Mitofusin-2 (Mfn2) in Mus musculus

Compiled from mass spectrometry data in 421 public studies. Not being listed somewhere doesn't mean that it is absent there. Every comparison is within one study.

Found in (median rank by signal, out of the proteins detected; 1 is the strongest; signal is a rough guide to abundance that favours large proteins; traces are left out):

• thalamus: no. 890 of 8800 (1 study)
• subcutaneous adipose tissue: no. 1200 of 8700 (1 study)
• brown adipose tissue: no. 880 of 4300 (11 studies, middle half 750 to 1300)
• visceral adipose tissue: no. 1300 of 8700 (1 study)
• fetal liver HSPCs: no. 900 of 3800 (1 study)
• cortex: no. 1200 of 5400 (2 studies, 1100 to 1300)
• corpus callosum: no. 1100 of 5100 (2 studies, 1100 to 1200)
• prefrontal cortex: no. 1200 of 5600 (4 studies, 870 to 1500)
• cardiomyocytes: no. 1200 of 5800 (2 studies, 960 to 1500)
• dorsal root ganglion: no. 1500 of 7900 (3 studies, 1400 to 1900)
• adipose tissue: no. 1400 of 6500 (1 study)
• spinal cord macrophages: no. 1600 of 8400 (1 study)
• NSC-34 cells: no. 1400 of 6300 (1 study)
• striatum: no. 1400 of 5700 (7 studies, 890 to 2100)
• gastric epithelial cells: no. 1200 of 4400 (1 study)
• heart left ventricle: no. 1300 of 5000 (3 studies, 1200 to 1900)
• ventral tegmental area: no. 1000 of 3200 (1 study)
• brain: no. 1300 of 5000 (41 studies, middle half 1000 to 1700)
• hypothalamus: no. 1500 of 6200 (6 studies, 1300 to 1900)
• colon epithelial cells: no. 1600 of 6800 (3 studies, 1400 to 2200)
• calvarial osteoblasts: no. 1300 of 4800 (1 study)
• colon epithelium (Mus musculus with Citrobacter rodentium): no. 1600 of 6300 (1 study)
• hippocampus: no. 1300 of 4400 (39 studies, middle half 1100 to 1700)
• cerebral cortex: no. 1400 of 5000 (13 studies, middle half 1000 to 1900)
• cortical astrocytes: no. 1800 of 6500 (1 study)
• cortical neurons (Mus musculus with West Nile virus): no. 1600 of 4800 (1 study)
• neural retina: no. 1800 of 6200 (2 studies, 1800 to 1900)
• primary neurons: no. 2300 of 9200 (1 study)
• circle of Willis: no. 1500 of 4000 (1 study)
• forebrain excitatory neurons: no. 1600 of 4700 (1 study)
• activated CD4+ T cells: no. 1600 of 4600 (2 studies, 1600 to 1700)
• forebrain: no. 2100 of 7600 (1 study)
• diaphragm: no. 1900 of 6100 (1 study)
• right ventricle: no. 1700 of 4900 (3 studies, 1700 to 2200)
• right atrium: no. 1800 of 5500 (2 studies, 1700 to 2000)
• left atrium: no. 1800 of 5300 (2 studies, 1700 to 1900)
• glomeruli: no. 2500 of 9700 (1 study)
• frontal cortex: no. 1800 of 5400 (2 studies, 1600 to 2100)
• epididymal white adipose tissue: no. 1900 of 5500 (4 studies, 1700 to 3100)
• mixed forebrain culture: no. 1500 of 3300 (1 study)
• cerebellum: no. 1800 of 4500 (10 studies, middle half 980 to 2200)
• cardiac outflow tract: no. 2100 of 6200 (1 study)
• olfactory bulb: no. 1600 of 3600 (3 studies, 1500 to 1700)
• hippocampal CA pyramidal cell layer: no. 1700 of 3800 (1 study)
• cortical neurons: no. 2100 of 6000 (5 studies, 1600 to 2700)
• liver: no. 2000 of 5300 (63 studies, middle half 1600 to 2500)
• hepatocytes: no. 2200 of 6600 (3 studies, 1300 to 2800)
• brainstem: no. 1900 of 5000 (2 studies, 1700 to 2200)
• retina: no. 1900 of 4800 (7 studies, 940 to 2300)
• kidney: no. 2100 of 5800 (20 studies, middle half 2000 to 2400)
• kidney tubules: no. 2200 of 6100 (2 studies, 2100 to 2300)
• thoracic aorta: no. 2500 of 7900 (1 study)
• left ventricle: no. 2000 of 4900 (4 studies, 1800 to 2400)
• quadriceps muscle: no. 2000 of 4700 (2 studies, 1600 to 2300)
• intestinal epithelial cells: no. 2500 of 7300 (1 study)
• dentate gyrus: no. 1800 of 3800 (2 studies, 1600 to 1900)
• heart: no. 1900 of 4400 (22 studies, middle half 1500 to 2200)
• gastrocnemius muscle: no. 2000 of 4700 (2 studies, 1900 to 2100)
• tibialis anterior muscle: no. 1600 of 3000 (1 study)
• GT1-7 cells: no. 1800 of 3700 (1 study)
• primary hepatocytes: no. 2200 of 4900 (2 studies, 1600 to 2700)
• Neuro-2a cells: no. 2600 of 7200 (2 studies, 2500 to 2700)
• mast cells: no. 2500 of 6600 (1 study)
• astrocytes: no. 2600 of 6800 (2 studies, 1600 to 3500)
• hippocampal neurons: no. 2700 of 7300 (2 studies, 2600 to 2800)
• muscle: no. 1900 of 3500 (1 study)
• dentate gyrus granule cell layer: no. 2000 of 3700 (1 study)
• small intestine epithelium: no. 2300 of 4900 (1 study)
• N9 microglia: no. 2600 of 6300 (1 study)
• cultured hippocampal neurons: no. 2200 of 4400 (1 study)
• naive CD4+ T cells: no. 2100 of 4200 (2 studies, 1700 to 2500)
• nucleus accumbens: no. 2000 of 3600 (2 studies, 940 to 3100)
• stomach: no. 2900 of 7700 (3 studies, 2800 to 4000)
• medial prefrontal cortex: no. 1700 of 2400 (1 study)
• cortico-hippocampal neurons: no. 2100 of 3800 (1 study)
• spinal cord stem cell cultures: no. 2400 of 4900 (1 study)
• spinal cord: no. 2000 of 3300 (3 studies, 1200 to 2100)
• fibroblasts: no. 3100 of 7900 (1 study)
• microglia: no. 2900 of 7000 (5 studies, 1200 to 4700)
• mesangial cells: no. 2100 of 3500 (1 study)
• skeletal muscle: no. 2500 of 4600 (5 studies, 740 to 3700)
• glomerulus: no. 3200 of 7200 (2 studies, 2600 to 3700)
• aorta: no. 2400 of 4200 (2 studies, 2300 to 2500)
• gonadal adipose tissue: no. 3000 of 6400 (1 study)
• B16-F10 cells: no. 3300 of 7400 (1 study)
• spleen B cells: no. 2900 of 5900 (2 studies, 2700 to 3200)
• brain endothelial cells: no. 2900 of 5500 (3 studies, 2600 to 3000)
• subcutaneous white adipose tissue: no. 3100 of 6100 (3 studies, 2000 to 3400)
• podocytes: no. 2900 of 5500 (2 studies, 2200 to 3700)
• soleus muscle: no. 2800 of 4800 (3 studies, 1300 to 2900)
• spinal cord neural stem cells: no. 2900 of 5400 (1 study)
• osteoclasts: no. 2400 of 3500 (1 study)
• round spermatids: no. 3200 of 6100 (2 studies, 2700 to 3600)
• pancreatic islets: no. 3700 of 8400 (3 studies, 3200 to 3800)
• colon: no. 3200 of 6100 (6 studies, 2100 to 4500)
• gonadal white adipocytes: no. 3500 of 7600 (1 study)
• MIN6 cells: no. 3700 of 8300 (1 study)
• activated B cells: no. 3600 of 7800 (2 studies, 3400 to 3700)
• peritoneal mast cells: no. 2800 of 4700 (1 study)
• kidney glomerulus: no. 3900 of 8800 (1 study)
• liver-recruited macrophages: no. 2800 of 4600 (1 study)
• spermatocytes: no. 3500 of 7000 (1 study)
• ML-1 cells: no. 3500 of 7000 (1 study)
• CD8+ T cells: no. 3500 of 6800 (4 studies, 2000 to 4100)
• bone marrow neutrophils: no. 2800 of 4200 (1 study)
• B cells: no. 3500 of 6800 (2 studies, 3500 to 3600)
• intestine: no. 3400 of 6200 (2 studies, 1800 to 5000)
• C2C12 cells: no. 3400 of 6100 (2 studies, 2000 to 4800)
• glomerular endothelial cells: no. 2700 of 4000 (1 study)
• sciatic nerve: no. 3600 of 7000 (3 studies, 3500 to 3700)
• muscle stem cells: no. 3700 of 6900 (1 study)
• spleen: no. 3900 of 7800 (8 studies, middle half 3500 to 4600)
• embryonic fibroblasts: no. 3700 of 6900 (12 studies, middle half 3100 to 4200)
• blood progenitor cells: no. 4000 of 8300 (1 study)
• distal colon: no. 3400 of 6000 (1 study)
• embryonic stem cells: no. 3300 of 5500 (2 studies, 2700 to 3800)
• pericytes: no. 3200 of 5000 (1 study)
• oocytes: no. 3100 of 4700 (2 studies, 2500 to 3700)
• large intestine: no. 3900 of 7300 (1 study)
• CD4+ T cells: no. 3800 of 7100 (3 studies, 2400 to 4700)
• ileum: no. 3600 of 6100 (1 study)
• natural killer cells: no. 3100 of 4600 (1 study)
• thymus: no. 4100 of 7900 (2 studies, 3600 to 4700)
• BV-2 cells: no. 3900 of 7100 (2 studies, 3300 to 4500)
• bone marrow-derived macrophages: no. 4200 of 8000 (2 studies, 2800 to 5600)
• γδT17 cells: no. 3700 of 6100 (1 study)
• T cells: no. 3700 of 6100 (1 study)
• ovary: no. 3700 of 5900 (1 study)
• splenic red pulp macrophages: no. 3900 of 6400 (1 study)
• proximal colon: no. 3800 of 5900 (1 study)
• NIH-3T3 cells: no. 4100 of 6800 (2 studies, 3700 to 4400)
• small intestine: no. 3800 of 6000 (2 studies, 3300 to 4400)
• primary myoblasts: no. 3900 of 6000 (1 study)
• peritoneal macrophages: no. 4200 of 6800 (1 study)
• lung: no. 4200 of 7000 (9 studies, middle half 2600 to 4700)
• hematopoietic progenitor cells: no. 4100 of 6600 (1 study)
• spermatogonia: no. 4400 of 7300 (1 study)
• bone marrow: no. 4500 of 7600 (2 studies, 3600 to 5400)
• pancreas: no. 4500 of 7400 (2 studies, 3500 to 5500)
• Th2 cells: no. 4400 of 7200 (1 study)
• cytotoxic T cells: no. 4400 of 6800 (2 studies, 4300 to 4500)
• lymph node T cells: no. 4500 of 7000 (1 study)
• tenocytes: no. 4200 of 6200 (1 study)
• mini-oocytes: no. 4200 of 6000 (1 study)
• MH22a cells: no. 4300 of 6300 (1 study)
• forearm bone: no. 4400 of 6400 (1 study)
• IMG microglial cells: no. 4800 of 7800 (2 studies, 4700 to 5000)
• bone marrow inflammatory monocytes: no. 4500 of 6700 (1 study)
• hepatoma cells: no. 5200 of 8600 (1 study)
• embryo head: no. 5100 of 7400 (1 study)
• anterior presomitic mesoderm: no. 5100 of 7500 (1 study)
• somites: no. 5200 of 7500 (1 study)
• testis: no. 5700 of 8600 (3 studies)

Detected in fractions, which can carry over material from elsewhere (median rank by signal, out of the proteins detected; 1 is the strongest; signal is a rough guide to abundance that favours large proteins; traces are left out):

• hippocampus, autophagic vesicles: no. 130 of 1800 (1 study)
• forebrain, integral membranes: no. 240 of 1900 (1 study)
• brown adipose tissue, mitochondria: no. 320 of 2700 (2 studies, 290 to 360)
• heart, membranes: no. 510 of 4900 (1 study)
• brain, membranes: no. 460 of 3900 (3 studies, 330 to 820)
• prefrontal cortex, synaptic membranes: no. 410 of 3100 (1 study)
• cerebral cortex, synaptoneurosomes: no. 840 of 8600 (1 study)
• retina outer nuclear layer, outer nuclear layer: no. 610 of 3200 (1 study)
• striatum synaptosomes, synaptosomes: no. 550 of 2500 (1 study)
• hippocampus, synaptic membranes: no. 610 of 2900 (1 study)
• brain, synaptic vesicles: no. 630 of 3100 (1 study)
• hippocampus, synaptosomes: no. 730 of 3900 (6 studies, 480 to 1300)
• striatum, synaptic membranes: no. 610 of 2700 (2 studies, 480 to 740)
• brain, mitochondria: no. 590 of 2500 (2 studies, 430 to 740)
• cerebral cortex, synaptosomes: no. 980 of 6400 (2 studies, 500 to 1500)
• heart, mitochondria: no. 710 of 3000 (1 study)
• retina, membranes: no. 870 of 4200 (1 study)
• heart, decellularized extracellular matrix: no. 720 of 2600 (1 study)
• synaptosomes: no. 780 of 3000 (1 study)
• gastrocnemius muscle, soluble fraction: no. 970 of 4300 (1 study)
• hippocampus, P2 membrane fraction: no. 840 of 2900 (1 study)
• brain and spinal cord, myelin: no. 1100 of 4400 (1 study)
• brown adipocytes, mitochondria: no. 950 of 3200 (1 study)
• striatum, synaptosomes: no. 1500 of 7800 (1 study)
• liver, cytoplasm: no. 1600 of 6600 (1 study)
• heart left ventricle, soluble fraction: no. 1600 of 5500 (1 study)
• bone marrow, membranes: no. 2500 of 8900 (1 study)

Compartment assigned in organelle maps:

• mitochondrion: cortical neurons, liver

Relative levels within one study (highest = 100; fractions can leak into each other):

• kidney 100, lung 6, spleen 4, thymus 1
• brain 100, stomach 39, gonadal adipose tissue 34, subcutaneous white adipose tissue 33, down to liver 20
• dorsal spinal cord 100, dorsal root ganglion 64, sciatic nerve 24, paw skin 11

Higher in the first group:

• 4 weeks vs 1 week of age, in brain of C57BL/6J mice: 1.9x (n=9)
• CD3/CD28 activation for 48 h vs non-stimulated, empty vector, in primary CD4+ T cells from mice transduced with an empty vector: 1.8x (n=4)
• Ctu1 knockout vs control, both with 50 nM rapamycin, in mouse EPP2 pancreatic cancer cells with doxycycline-induced Cas9: 1.6x (n=5)
• Elp3 knockout vs control, both with 50 nM rapamycin, in mouse EPP2 pancreatic cancer cells with doxycycline-induced Cas9: 1.7x (n=5)
• 96 h vs 0 h, in mouse embryonic stem cell-derived gastruloids: quantified only in 96 h (n=3)
• Twnk knockout vs control, in Percoll-purified mitochondria from hearts of mice: 1.6x (n=3)
• 4 weeks vs 1 week of age, in kidney of C57BL/6J mice: 2.1x (n=10)
• NPLC0393 vs no NPLC0393, both with CCl4, in liver of male C57BL/6 mice: 1.4x (n=3)
• 4 weeks vs 1 week of age, in liver of C57BL/6J mice: 2x (n=10)
• p62 T352A knock-in vs p62 wild type, both with hepatocyte Atg7 knockout, in cytoplasmic fraction of livers from 3-month-old C57BL/6 mice: 1.7x
• old (24 months) vs young (3 months), in whole lung of C57BL/6 mice: quantified only in old (n=4)
• Ndufs4 knockout vs non-targeting control, in allograft tumors of mouse melanoma cells grown in C57BL/6 mice: 1.4x (n=4)
• 24 h 2D culture of primary hepatocytes vs whole liver, in primary hepatocytes isolated from liver of adult male C57BL/6NTac mice and 2D-cultured vs liver of adult male C57BL/6NTac mice: quantified only in Cultured 24 h (n=8)
• zileuton vs vehicle gel, both with imiquimod, in back skin of adult mice: 1.6x (n=6)
• early diplotene vs late pachytene spermatocytes, in sorted male germ cells from mouse testis: 1.6x (n=3)
• cold (5 °C) vs thermoneutral (30 °C), 3 weeks, in subcutaneous white adipose tissue of male C57BL/6J mice: 2x (n=5)

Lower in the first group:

• LPS and IL-4 (24 h) vs naive, in CD19+ B cells sorted from lymph nodes of adult C57BL/6 mice: 1.5x (n=3)
• anti-CD40 (40 h) vs naive, in B cells purified from lymph nodes of adult C57BL/6 mice: 2x (n=3)
• anti-CD40 + IL-4 (40 h) vs naive, in B cells purified from lymph nodes of adult C57BL/6 mice: 1.8x (n=3)
• anti-IgM (40 h) vs naive, in B cells purified from lymph nodes of adult C57BL/6 mice: 1.7x (n=3)
• anti-IgM + anti-CD40 (40 h) vs naive, in B cells purified from lymph nodes of adult C57BL/6 mice: 2.2x (n=3); this study has 2 more such comparisons
• wild-type C. rodentium-attached cells (6 dpi) vs uninfected, in EpCAM+ colonic epithelial cells sorted from distal colon of C57BL/6 mice: 1.4x (n=3)
• CRM12 C. rodentium-attached cells (6 dpi) vs uninfected, in EpCAM+ colonic epithelial cells sorted from distal colon of C57BL/6 mice: 1.3x (n=3)
• Usp30 knockout vs wild type, IL-2 maintained, in in vitro activated cytotoxic T lymphocytes from mouse, maintained in IL-2: 2.3x (n=4)
• Usp30 knockout vs wild type, both restimulated with anti-CD3 for 4.5 h, in in vitro activated cytotoxic T lymphocytes from mouse, maintained in IL-2: 2.6x (n=4)
• Usp30 knockout vs wild type, both restimulated with anti-CD3 for 4.5 h plus cycloheximide, in in vitro activated cytotoxic T lymphocytes from mouse, maintained in IL-2: 2.3x (n=4)
• day 3 vs day 0 of reprogramming, wild-type, in mouse embryonic fibroblasts and early iPSC colonies during reprogramming with Yamanaka factors: 1.7x (n=3)
• day 3 vs day 0 of reprogramming, CYLD-deficient, in mouse embryonic fibroblasts and early iPSC colonies during reprogramming with Yamanaka factors: 2.3x (n=3)
• Clpp knockout plus Lonp1 knockdown vs control, in immortalized mouse embryonic fibroblasts: quantified only in control (n=3)
• medium from Atg7 knockout adipocytes vs medium from wild type adipocytes, both on high-fat diet, in medium conditioned for 24 h by gonadal white adipose tissue adipocytes from high-fat-diet-fed mice: 1.8x (n=4)
• Rbm20 P635L knock-in vs wild type, in NP-40 soluble fraction of left ventricles of 14-17 week old mice: 1.4x (n=6)
• DEN-induced tumor vs saline-treated liver, in mitochondria isolated from liver of adult C3H/HeJ mice: 1.6x (n=8)
• DEN-induced tumor vs nontumor tissue of DEN-treated mice, in mitochondria isolated from liver of adult C3H/HeJ mice: 2.3x (n=9)
• CCl4 vs olive oil control, in liver of male C57BL/6 mice: 1.5x (n=3)
• hepatocyte-specific Atg7 knockout vs control, in cytoplasmic fraction of livers from 3-month-old C57BL/6 mice: 1.7x
• Pkp2 conditional knockout vs control, in right ventricle of mice: 1.4x (n=5)
• imiquimod with vehicle gel vs vehicle gel only, in back skin of adult mice: 1.7x (n=6)
• smooth muscle-specific LRP1 knockout vs wild type, in superior mesenteric artery of 14-week-old mice: quantified only in wild type (n=4)

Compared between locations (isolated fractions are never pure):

• isolated brain endothelial cells vs full brain tissue, in Mus musculus: 3.7x lower (n=4)
• cerebellum vs hippocampus, males, in Mus musculus synaptic membranes: 1.6x lower (n=4)
• dorsal spinal cord vs dorsal root ganglia, in Mus musculus: 1.6x higher (n=6)
• kidney vs brain, in Mus musculus: 1.6x lower (n=2)
• kidney vs brain, in Mus musculus: 1.7x lower (n=2)
• kidney vs liver, ZT4, in Mus musculus nuclear extract: 1.6x lower (n=3)
• lobule layer 8 vs lobule layer 1, in hepatocytes sorted by CD73 and E-cadherin from mouse liver: 1.6x lower (n=5)
• liver vs brain, in Mus musculus: 1.6x lower (n=2)
• liver vs brain, in Mus musculus: 1.3x lower (n=2)
• lung vs kidney, in Mus musculus: 17x lower (n=3)
• lung vs liver, ZT7, in Mus musculus nuclear extract: 1.6x lower (n=3)
• mesangial cells vs endothelial cells, in Mus musculus: 1.7x higher (n=5)
• sorted mast cells vs total peritoneal exudate cells, in Mus musculus: 2.3x higher (n=6)
• podocytes vs endothelial cells, in Mus musculus: 1.6x higher (n=5)
• outer nuclear layer vs photoreceptor segments, in control mice, in Mus musculus: 5.4x higher (n=6)